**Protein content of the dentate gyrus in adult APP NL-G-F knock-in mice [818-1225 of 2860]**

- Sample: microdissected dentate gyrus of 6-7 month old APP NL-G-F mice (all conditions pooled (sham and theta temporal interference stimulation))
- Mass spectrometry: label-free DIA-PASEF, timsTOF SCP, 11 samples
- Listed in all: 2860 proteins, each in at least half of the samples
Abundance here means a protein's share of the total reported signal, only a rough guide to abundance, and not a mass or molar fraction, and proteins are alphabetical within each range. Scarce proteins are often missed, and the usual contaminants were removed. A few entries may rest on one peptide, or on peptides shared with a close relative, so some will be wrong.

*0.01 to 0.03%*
- Aggrecan core protein (Acan)
- Acyl-coenzyme A thioesterase 13 (Acot13)
- Long-chain-fatty-acid--CoA ligase ACSBG1 (Acsbg1)
- Alpha-centractin (Actr1a/Actr1b)
- Actin-related protein 3B (Actr3b)
- Disintegrin and metalloproteinase domain-containing protein 11 (Adam11)
- Adhesion G protein-coupled receptor L1 (Adgrl1)
- Adenosine kinase (Adk)
- Mitochondrial inner membrane m-AAA protease component AFG3L2 (Afg3l2)
- Protein argonaute-1 (Ago1)
- A-kinase anchor protein 5 (Akap5)
- Methylmalonate-semialdehyde/malonate-semialdehyde dehydrogenase [acylating], mitochondrial (Aldh6a1)
- Alpha-aminoadipic semialdehyde dehydrogenase (Aldh7a1)
- 4-trimethylaminobutyraldehyde dehydrogenase (Aldh9a1)
- THO complex subunit 4 (Alyref)
- Annexin A11 (Anxa11)
- AP-3 complex subunit beta-2 (Ap3b2)
- Acylamino-acid-releasing enzyme (Apeh)
- ADP-ribosylation factor GTPase-activating protein 1 (Arfgap1)
- Rho GTPase-activating protein 39 (Arhgap39)
- Rho guanine nucleotide exchange factor 7 (Arhgef7)
- Arylsulfatase B (Arsb)
- Splicing regulator ARVCF (Arvcf)
- Sodium/potassium-transporting ATPase subunit beta-2 (Atp1b2)
- Plasma membrane calcium-transporting ATPase 4 (Atp2b4)
- ATPase inhibitor, mitochondrial (Atp5if1)
- Phospholipid-transporting ATPase IA (Atp8a1)
- Barrier-to-autointegration factor (Banf1)
- Transcription factor BTF3 homolog 4 (Btf3l4)
- Phospholipid transfer protein C2CD2L (C2cd2l)
- Voltage-dependent R-type calcium channel subunit alpha-1E (Cacna1e)
- Cell adhesion molecule 1 (Cadm1)
- Cell adhesion molecule 4 (Cadm4)
- Calretinin (Calb2)
- Calreticulin (Calr)
- Calcium/calmodulin-dependent protein kinase type II subunit gamma (Camk2g)
- Calpain-1 catalytic subunit (Capn1)
- Caprin-1 (Caprin1)
- T-complex protein 1 subunit beta (Cct2)
- T-complex protein 1 subunit delta (Cct4)
- T-complex protein 1 subunit epsilon (Cct5)
- Cadherin-13 (Cdh13)
- Cell death-inducing p53-target protein 1 (Cdip1)
- Protein CDV3 (Cdv3)
- CUGBP Elav-like family member 1 (Celf1/Celf2)
- Centromere protein V (Cenpv)
- MICOS complex subunit Mic19 (Chchd3)
- CLIP-associating protein 2 (Clasp2)
- Clusterin (Clu)
- UMP-CMP kinase 2, mitochondrial (Cmpk2)
- CB1 cannabinoid receptor-interacting protein 1 (Cnrip1)
- Contactin-associated protein-like 2 (Cntnap2)
- Coronin-7 (Coro7)
- Complexin-2 (Cplx2)
- Copine-1 (Cpne1)
- Cleavage and polyadenylation specificity factor subunit 6 (Cpsf6)
- Casein kinase II subunit alpha (Csnk2a1)
- Casein kinase II subunit beta (Csnk2b)
- Catenin alpha-2 (Ctnna2)
- Dystroglycan 1 (Dag1)
- Diacylglycerol lipase-alpha (Dagla)
- Aspartate--tRNA ligase, cytoplasmic (Dars1)
- Putative hydrolase DDAH2 (Ddah2/Ddah1)
- Dolichyl-diphosphooligosaccharide--protein glycosyltransferase 48 kDa subunit (Ddost)
- ATP-dependent RNA helicase DDX1 (Ddx1)
- ATP-dependent RNA helicase DDX3Y (Ddx3y/Ddx3x)
- GTP-binding protein Di-Ras2 (Diras2)
- Disks large homolog 1 (Dlg1/Dlg2)
- Disks large homolog 2 (Dlg2)
- Disks large-associated protein 3 (Dlgap3)
- DnaJ homolog subfamily B member 6 (Dnajb6)
- Auxilin (Dnajc6)
- Dynamin-2 (Dnm2/Dnm3)
- Dynamin-3 (Dnm3)
- Inactive dipeptidyl peptidase 10 (Dpp10/Dpp6)
- Enoyl-CoA delta isomerase 2 (Eci2)
- Elongation factor 1-beta (Eef1b)
- Eukaryotic translation initiation factor 3 subunit I (Eif3i)
- Eukaryotic translation initiation factor 6 (Eif6)
- ELAV-like protein 3 (Elavl3)
- Ephrin type-A receptor 4 (Epha4)
- EPM2A-interacting protein 1 (Epm2aip1)
- Epidermal growth factor receptor substrate 15-like 1 (Eps15l1)
- RNA-binding protein EWS (Ewsr1)
- Ezrin (Ezr)
- Fatty acid-binding protein, brain (Fabp7)
- Fumarylacetoacetase (Fah)
- Fumarate hydratase, mitochondrial (Fh)
- Peptidyl-prolyl cis-trans isomerase FKBP4 (Fkbp4)
- Filamin-A (Flna)
- Flotillin-2 (Flot2)
- Fragile X messenger ribonucleoprotein 1 (Fmr1/Fxr1)
- Ketosamine-3-kinase (Fn3krp)
- Ferritin light chain 1 (Ftl1)
- Far upstream element-binding protein 1 (Fubp1)
- RNA-binding protein FUS (Fus)
- Glucose-6-phosphate 1-dehydrogenase X (G6pdx)
- Gamma-aminobutyric acid receptor subunit alpha-1 (Gabra1)
- Ganglioside-induced differentiation-associated protein 1-like 1 (Gdap1l1)
- Glyoxalase domain-containing protein 4 (Glod4)
- Glia maturation factor beta (Gmfb)
- Guanine nucleotide-binding protein G(olf) subunit alpha (Gnal)
- Guanine nucleotide-binding protein G(s) subunit alpha isoforms short (Gnas)
- Glypican-4 (Gpc4)
- Glycerol-3-phosphate dehydrogenase [NAD(+)], cytoplasmic (Gpd1)
- Neuronal membrane glycoprotein M6-b (Gpm6b)
- Glyoxylate reductase/hydroxypyruvate reductase (Grhpr)
- Glutamate receptor 2 (Gria2)
- Glutamate receptor ionotropic, NMDA 1 (Grin1)
- Beta-adrenergic receptor kinase 1 (Grk2)
- Gelsolin (Gsn)
- Eukaryotic peptide chain release factor GTP-binding subunit ERF3A (Gspt1)
- Glutathione S-transferase Mu 5 (Gstm5)
- Hydroxyacylglutathione hydrolase, mitochondrial (Hagh)
- Histidine--tRNA ligase, cytoplasmic (Hars1)
- High mobility group protein B1 (Hmgb1)
- Heterogeneous nuclear ribonucleoprotein D-like (Hnrnpdl)
- Heterogeneous nuclear ribonucleoprotein H (Hnrnph1/Hnrnph2/Hnrnpf)
- Homer protein homolog 1 (Homer1)
- Heat shock 70 kDa protein 1B (Hspa1b/Hspa1a)
- Basement membrane-specific heparan sulfate proteoglycan core protein (Hspg2)
- Isocitrate dehydrogenase [NADP] cytoplasmic (Idh1)
- Inosine-5'-monophosphate dehydrogenase 2 (Impdh2)
- IQ motif and SEC7 domain-containing protein 1 (Iqsec1)
- Immunity-related GTPase family Q protein (Irgq)
- Inositol-3-phosphate synthase 1 (Isyna1)
- Inosine triphosphate pyrophosphatase (Itpa)
- Isovaleryl-CoA dehydrogenase, mitochondrial (Ivd)
- KH domain-containing, RNA-binding, signal transduction-associated protein 1 (Khdrbs1)
- GTPase KRas (Kras/Hras)
- Laminin subunit alpha-4 (Lama4)
- Ragulator complex protein LAMTOR1 (Lamtor1)
- Protein lin-7 homolog B (Lin7b/Lin7c/Lin7a)
- Leucine-rich repeat-containing protein 47 (Lrrc47)
- Leucine-rich repeat-containing protein 57 (Lrrc57)
- Leucine-rich repeat-containing protein 7 (Lrrc7)
- Leukotriene A-4 hydrolase (Lta4h)
- Ly-6/neurotoxin-like protein 1 (Lynx1)
- Myelin-associated glycoprotein (Mag)
- Microtubule-associated protein 1 light chain 3 beta (Map1lc3b)
- Microtubule-associated protein 1S (Map1s)
- Dual specificity mitogen-activated protein kinase kinase 4 (Map2k4)
- S-adenosylmethionine synthase isoform type-2 (Mat2a)
- NADP-dependent malic enzyme (Me1)
- Mitochondrial amidoxime reducing component 2 (Mtarc2)
- ATP synthase F(0) complex subunit 8 (Mtatp8)
- Protein LYRIC (Mtdh)
- C-1-tetrahydrofolate synthase, cytoplasmic (Mthfd1)
- Myosin-9 (Myh9)
- Unconventional myosin-XVIIIa (Myo18a)
- NAD kinase 2, mitochondrial (Nadk2)
- Nucleosome assembly protein 1-like 1 (Nap1l1/Nap1l4)
- Gamma-soluble NSF attachment protein (Napg)
- Asparagine--tRNA ligase, cytoplasmic (Nars1)
- NAD(P)H-hydrate epimerase (Naxe)
- Neurobeachin (Nbea)
- Neurocalcin-delta (Ncald)
- Neural cell adhesion molecule 2 (Ncam2)
- NADH dehydrogenase [ubiquinone] 1 alpha subcomplex subunit 8 (Ndufa8)
- NADH dehydrogenase [ubiquinone] 1 beta subcomplex subunit 3 (Ndufb3)
- NADH dehydrogenase [ubiquinone] 1 beta subcomplex subunit 4 (Ndufb4)
- NADH dehydrogenase [ubiquinone] iron-sulfur protein 2, mitochondrial (Ndufs2)
- NADH dehydrogenase [ubiquinone] iron-sulfur protein 8, mitochondrial (Ndufs8)
- LIM zinc-binding domain-containing Nebulette (Nebl)
- Neurofilament heavy polypeptide (Nefh)
- Nestin (Nes)
- Nidogen-1 (Nid1)
- Non-POU domain-containing octamer-binding protein (Nono)
- Neuritin (Nrn1)
- 5'(3')-deoxyribonucleotidase, cytosolic type (Nt5c)
- Diphosphoinositol polyphosphate phosphohydrolase 1 (Nudt3)
- Ornithine aminotransferase, mitochondrial (Oat)
- Obg-like ATPase 1 (Ola1)
- Ubiquitin thioesterase OTUB1 (Otub1)
- Phosphofurin acidic cluster sorting protein 1 (Pacs1)
- Platelet-activating factor acetylhydrolase IB subunit beta (Pafah1b1)
- Protein PALS2 (Pals2)
- Poly(rC)-binding protein 2 (Pcbp2)
- Propionyl-CoA carboxylase alpha chain, mitochondrial (Pcca)
- Programmed cell death protein 10 (Pdcd10)
- Programmed cell death 6-interacting protein (Pdcd6ip)
- Astrocytic phosphoprotein PEA-15 (Pea15)
- Xaa-Pro dipeptidase (Pepd)
- Phosphoribosylformylglycinamidine synthase (Pfas)
- Serine/threonine-protein phosphatase PGAM5, mitochondrial (Pgam5)
- Glycerol-3-phosphate phosphatase (Pgp)
- Phosphatase and actin regulator 1 (Phactr1)
- Phosphatidylinositol 5-phosphate 4-kinase type-2 gamma (Pip4k2c)
- Membrane-associated phosphatidylinositol transfer protein 1 (Pitpnm1)
- Membrane-associated phosphatidylinositol transfer protein 2 (Pitpnm2)
- 1-phosphatidylinositol 4,5-bisphosphate phosphodiesterase beta-1 (Plcb1)
- Phospholipid phosphatase-related protein type 4 (Plppr4)
- Plastin-3 (Pls3)
- Pyridoxine-5'-phosphate oxidase (Pnpo)
- Liprin-alpha-2 (Ppfia2)
- Liprin-alpha-3 (Ppfia3)
- Serine/threonine-protein phosphatase PP1-alpha catalytic subunit (Ppp1ca/Ppp1cb/Ppp1cc)
- Serine/threonine-protein phosphatase 2A 56 kDa regulatory subunit epsilon isoform (Ppp2r5e)
- Serine/threonine-protein phosphatase 5 (Ppp5c)
- cAMP-dependent protein kinase type I-alpha regulatory subunit (Prkar1a)
- cAMP-dependent protein kinase type II-alpha regulatory subunit (Prkar2a/Prkar2b)
- cAMP-dependent protein kinase type II-beta regulatory subunit (Prkar2b)
- Protein kinase C alpha type (Prkca)
- Major prion protein (Prnp)
- Phosphoribosyl pyrophosphate synthase-associated protein 2 (Prpsap2/Prpsap1)
- Proteasome subunit beta type-5 (Psmb5)
- 26S proteasome non-ATPase regulatory subunit 2 (Psmd2)
- 26S proteasome non-ATPase regulatory subunit 8 (Psmd8)
- 26S proteasome non-ATPase regulatory subunit 9 (Psmd9)
- Paraspeckle component 1 (Pspc1)
- Receptor-type tyrosine-protein phosphatase delta (Ptprd)
- Transcriptional regulator protein Pur-beta (Purb)
- Glycogen phosphorylase, muscle form (Pygm)
- Ras-related protein Rab-2A (Rab2a/Rab2b)
- Ras-related protein Rab-5A (Rab5a)
- Ras-related protein Rab-5B (Rab5b)
- Ras-related protein Rab-5C (Rab5c)
- Ras-related protein Rap-1A (Rap1a/Rap1b)
- Rap guanine nucleotide exchange factor 2 (Rapgef2)
- RasGAP-activating-like protein 1 (Rasal1)
- RNA-binding protein 14 (Rbm14)
- Reticulocalbin-2 (Rcn2)
- RAB11-binding protein RELCH (Relch)
- Transforming protein RhoA (Rhoa)
- RIMS-binding protein 2 (Rimbp2)
- Rabphilin-3A (Rph3a)
- Large ribosomal subunit protein eL19 (Rpl19)
- Large ribosomal subunit protein uL14 (Rpl23)
- Large ribosomal subunit protein eL29 (Rpl29)
- Large ribosomal subunit protein eL30 (Rpl30)
- Large ribosomal subunit protein uL29 (Rpl35)
- Large ribosomal subunit protein eL33 (Rpl35a)
- Large ribosomal subunit protein uL10 (Rplp0)
- Small ribosomal subunit protein eS12 (Rps12)
- Small ribosomal subunit protein uS10 (Rps20)
- Small ribosomal subunit protein uS12 (Rps23)
- Small ribosomal subunit protein eS25 (Rps25)
- Small ribosomal subunit protein eS26 (Rps26)
- Small ribosomal subunit protein eS27 (Rps27/Rps27l)
- Small ribosomal subunit protein uS7 (Rps5)
- Reticulon-3 (Rtn3)
- Ryanodine receptor 2 (Ryr2)
- SAP domain-containing ribonucleoprotein (Sarnp)
- Protein SCAI (Scai)
- Saccharopine dehydrogenase-like oxidoreductase (Sccpdh)
- Succinate dehydrogenase [ubiquinone] iron-sulfur subunit, mitochondrial (Sdhb)
- Septin-8 (Septin8)
- Histone-lysine N-methyltransferase SETD7 (Setd7)
- Seizure 6-like protein 2 (Sez6l2)
- Adapter Sh3bgrl (Sh3bgrl)
- SH3 and multiple ankyrin repeat domains protein 3 (Shank3)
- Protein shisa-7 (Shisa7)
- S-phase kinase-associated protein 1 (Skp1)
- Sickle tail protein (Skt)
- Vesicular glutamate transporter 1 (Slc17a7)
- Sodium- and chloride-dependent GABA transporter 1 (Slc6a1)
- Sodium-dependent neutral amino acid transporter SLC6A17 (Slc6a17)
- SWI/SNF-related matrix-associated actin-dependent regulator of chromatin subfamily E member 1 (Smarce1/Nsf)
- Structural maintenance of chromosomes flexible hinge domain-containing protein 1 (Smchd1)
- U1 small nuclear ribonucleoprotein 70 kDa (Snrnp70)
- Small nuclear ribonucleoprotein Sm D3 (Snrpd3)
- Alpha-1-syntrophin (Snta1)
- Sorting nexin-12 (Snx12)
- Sorting nexin-2 (Snx2)
- Sorbin and SH3 domain-containing protein 2 (Sorbs2)
- Spectrin beta chain, erythrocytic (Sptb)
- Serine/arginine repetitive matrix protein 2 (Srrm2)
- Small ubiquitin-related modifier 2 (Sumo2/Sumo3)
- Synapsin-3 (Syn3)
- Synaptotagmin-3 (Syt3)
- Transaldolase (Taldo1)
- Thimet oligopeptidase (Thop1)
- TIP41-like protein (Tiprl)
- Thymosin beta-4 (Tmsb4x/Tmsb10)
- Mitochondrial import receptor subunit TOM20 homolog (Tomm20)
- Mitochondrial import receptor subunit TOM70 (Tomm70)
- Translationally-controlled tumor protein (Tpt1)
- Trafficking protein particle complex subunit 9 (Trappc9)
- Thiosulfate sulfurtransferase (Tst)
- Protein tweety homolog 1 (Ttyh1)
- Ubiquitin-conjugating enzyme E2 D3 (Ube2d3)
- SUMO-conjugating enzyme UBC9 (Ube2i)
- (E3-independent) E2 ubiquitin-conjugating enzyme UBE2O (Ube2o)
- UTP--glucose-1-phosphate uridylyltransferase (Ugp2)
- Regulator of nonsense transcripts 1 (Upf1)
- Vesicle-associated membrane protein 1 (Vamp1)
- Vesicle-associated membrane protein-associated protein A (Vapa)
- Vesicle-associated membrane protein-associated protein B (Vapb)
- Prefoldin subunit 3 (Vbp1)
- Non-selective voltage-gated ion channel VDAC3 (Vdac3)
- Vacuolar protein sorting-associated protein 26A (Vps26a)
- Actin nucleation-promoting factor WASL (Wasl)
- WD repeat-containing protein 7 (Wdr7)
- ATPase WRNIP1 (Wrnip1)
- Xaa-Pro aminopeptidase 1 (Xpnpep1)
- Tyrosine--tRNA ligase, cytoplasmic (Yars1)
- BUB3-interacting and GLEBS motif-containing protein ZNF207 (Znf207)

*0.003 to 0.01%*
- Actin-binding LIM protein 2 (Ablim2)
- Active breakpoint cluster region-related protein (Abr/Bcr)
- Long-chain specific acyl-CoA dehydrogenase, mitochondrial (Acadl)
- Afadin (Afdn)
- AH receptor-interacting protein (Aip)
- Apical junction component 1 homolog (Ajm1)
- 1,5-anhydro-D-fructose reductase (Akr1e2)
- Ankyrin repeat and sterile alpha motif domain-containing protein 1B (Anks1b)
- Annexin A3 (Anxa3)
- Apoptosis inhibitor 5 (Api5)
- Armadillo repeat-containing protein 1 (Armc1)
- Actin-related protein 2/3 complex subunit 5-like protein (Arpc5l)
- Apoptosis regulator BAX (Bax)
- Branched-chain-amino-acid aminotransferase, cytosolic (Bcat1)
- Bromodomain-containing protein 4 (Brd4)
- Serine/threonine-protein kinase BRSK1 (Brsk1)
- Centriole, cilia and spindle-associated protein (Ccsap)
- T-complex protein 1 subunit eta (Cct7)
- Hsp90 co-chaperone Cdc37 (Cdc37)
- Protein canopy homolog 3 (Cnpy3)
- Collagen alpha-2(IV) chain (Col4a2)
- COP9 signalosome complex subunit 8 (Cops8)
- Cartilage acidic protein 1 (Crtac1)
- Catenin alpha-1 (Ctnna1/Ctnna2)
- Catenin delta-2 (Ctnnd2)
- Cathepsin B (Ctsb)
- DNA damage-binding protein 1 (Ddb1)
- Aspartyl aminopeptidase (Dnpep)
- D-aminoacyl-tRNA deacylase 1 (Dtd1)
- Eukaryotic initiation factor 4A-III (Eif4a3)
- Endoplasmic reticulum resident protein 29 (Erp29)
- Endoplasmic reticulum resident protein 44 (Erp44)
- S-formylglutathione hydrolase (Esd)
- Eukaryotic peptide chain release factor subunit 1 (Etf1)
- Protein FAM136A (Fam136a)
- FERM, ARHGEF and pleckstrin domain-containing protein 1 (Farp1)
- Ubiquitin-like FUBI-ribosomal protein eS30 fusion protein (Fau)
- Glutamate decarboxylase 2 (Gad2)
- ATPase GET3 (Get3)
- GMP synthase [glutamine-hydrolyzing] (Gmps)
- Glutathione peroxidase 1 (Gpx1)
- Glutathione S-transferase A4 (Gsta4)
- Glutathione S-transferase omega-1 (Gsto1)
- Hyaluronan and proteoglycan link protein 4 (Hapln4)
- Heterogeneous nuclear ribonucleoprotein A0 (Hnrnpa0)
- Inositol monophosphatase 2 (Impa2)
- Intersectin-1 (Itsn1)
- UPF0606 protein KIAA1549 (Kiaa1549)
- Kinesin-like protein KIF1A (Kif1a)
- Kinesin-like protein KIF21B (Kif21b/Kif21a)
- Kinesin heavy chain isoform 5C (Kif5c/Kif5b)
- Neural cell adhesion molecule L1 (L1cam)
- Laminin subunit gamma-1 (Lamc1)
- Leucine-rich repeat-containing protein 4B (Lrrc4b)
- Cation-dependent mannose-6-phosphate receptor (M6pr)
- Methionine adenosyltransferase 2 subunit beta (Mat2b)
- Magnesium-dependent phosphatase 1 (Mdp1)
- Enoyl-[acyl-carrier-protein] reductase, mitochondrial (Mecr)
- Moesin (Msn/Rdx)
- Myoferlin (Myof)
- NCK-interacting protein with SH3 domain (Nckipsd)
- NADH dehydrogenase [ubiquinone] 1 alpha subcomplex subunit 10, mitochondrial (Ndufa10)
- NADH dehydrogenase [ubiquinone] 1 beta subcomplex subunit 5, mitochondrial (Ndufb5)
- Neuroligin-3 (Nlgn3)
- NmrA-like family domain-containing protein 1 (Nmral1)
- Protein O-GlcNAcase (Oga)
- Dynamin-like GTPase OPA1, mitochondrial (Opa1)
- Polyadenylate-binding protein 2 (Pabpn1)
- Protein-arginine deiminase type-2 (Padi2)
- Protein disulfide-isomerase A6 (Pdia6)
- Prefoldin subunit 1 (Pfdn1)
- Phosphoglucomutase-1 (Pgm1)
- Glucose 1,6-bisphosphate synthase (Pgm2l1)
- Phosphatidylinositol 3-kinase catalytic subunit type 3 (Pik3c3)
- Phosphatidylinositol 5-phosphate 4-kinase type-2 beta (Pip4k2b)
- NADPH--cytochrome P450 reductase (Por)
- Protein kinase C epsilon type (Prkce)
- 26S proteasome non-ATPase regulatory subunit 11 (Psmd11)
- Polypyrimidine tract-binding protein 2 (Ptbp2)
- Focal adhesion kinase 1 (Ptk2/Ptk2b)
- Ras-related protein Rab-18 (Rab18)
- Ras-related protein Rap-2b (Rap2b)
- Calcipressin-1 (Rcan1)
- Ras and Rab interactor 1 (Rin1)
- Protein rogdi homolog (Rogdi)
- Large ribosomal subunit protein uL22 (Rpl17)
- Large ribosomal subunit protein eL20 (Rpl18a)
- Large ribosomal subunit protein eL28 (Rpl28)
- RuvB-like 1 (Ruvbl1)
- Small COPII coat GTPase SAR1A (Sar1a/Sar1b)
- Vesicle-trafficking protein SEC22b (Sec22b)
- Serpin B6 (Serpinb6)
- Sideroflexin-1 (Sfxn1)
- SH3 and multiple ankyrin repeat domains protein 2 (Shank2)
- Electrogenic sodium bicarbonate cotransporter 1 (Slc4a4)
- U1 small nuclear ribonucleoprotein A (Snrpa)
- Small nuclear ribonucleoprotein E (Snrpe)
- Sorting nexin-27 (Snx27)
- Superoxide dismutase [Mn], mitochondrial (Sod2)
- Translocon-associated protein subunit delta (Ssr4)
- Striatin-3 (Strn3)
- Succinate--CoA ligase [ADP/GDP-forming] subunit alpha, mitochondrial (Suclg1)
- TAR DNA-binding protein 43 (Tardbp)
- TBC1 domain family member 10B (Tbc1d10b)
- Mitochondrial import inner membrane translocase subunit Tim10 (Timm10)
- Talin-2 (Tln2)
- 182 kDa tankyrase-1-binding protein (Tnks1bp1)
- Twinfilin-1 (Twf1)
- Ubiquitin-fold modifier-conjugating enzyme 1 (Ufc1)
- Vacuolar protein sorting-associated protein VTA1 homolog (Vta1)
- Tryptophan--tRNA ligase, cytoplasmic (Wars1)